Pleurotus ostreatus PLEOSDRAFT_1051577 – Polysacc_synt_4 domain-containing protein

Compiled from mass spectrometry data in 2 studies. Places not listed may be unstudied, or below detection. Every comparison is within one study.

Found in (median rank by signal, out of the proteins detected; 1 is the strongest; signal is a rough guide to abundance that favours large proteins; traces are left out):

cultured cells: #270 of 3500 (2 studies, 220 to 310)

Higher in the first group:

Pleurotus ostreatus mycelium grown in submerged culture; xylose only vs glucose only as carbon source: 1.8x (n=2)
Pleurotus ostreatus mycelium grown in submerged culture; 30% glucose/70% xylose vs glucose only as carbon source: 1.7x (n=2)